# Plasma lipophilic metabolites in human current versus never smokers aged 40–80

Fasting plasma from current smokers was compared with plasma from never smokers. The current smokers had at least 20 pack-years of smoking, and many had chronic obstructive pulmonary disease. Lipophilic compounds were profiled by positive-ion LC-MS. Smoking and lung disease are intertwined in this cohort, and smokers also tend to differ in diet.

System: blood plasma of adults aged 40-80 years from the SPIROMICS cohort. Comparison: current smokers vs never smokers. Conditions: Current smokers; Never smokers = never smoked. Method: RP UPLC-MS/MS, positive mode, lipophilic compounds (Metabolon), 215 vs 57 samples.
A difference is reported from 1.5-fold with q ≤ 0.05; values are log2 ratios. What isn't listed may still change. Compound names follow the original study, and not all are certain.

Of 190 compounds compared, none was higher and 1 lower in “Current smokers” than in “Never smokers”.

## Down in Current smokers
beta-Cryptoxanthin: -1.0, 184/215 agree, q=6e-07.

Lower beta-cryptoxanthin in smokers matches the long-known depletion of circulating carotenoids with smoking, which is attributed to oxidative consumption and lower fruit intake. Heme in plasma is sensitive to hemolysis during sample handling, so its modest rise should be read cautiously.